## Trypanosoma brucei Tb927.6.1870 – Eukaryotic translation initiation factor 4E-4

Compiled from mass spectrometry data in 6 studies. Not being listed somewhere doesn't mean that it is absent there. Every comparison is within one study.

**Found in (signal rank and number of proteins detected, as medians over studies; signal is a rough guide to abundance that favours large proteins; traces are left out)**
• bloodstream form	#950 of 3900 (1 study)
• cultured cells	#1300 of 3700 (4 studies, 780 to 2300)

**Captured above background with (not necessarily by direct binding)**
• PABP1-TurboID pull-down vs untagged wild-type control, in streptavidin pull-downs of biotinylated proteins from Trypanosoma brucei bloodstream-form cells: quantified only in PABP1 bait (n=3)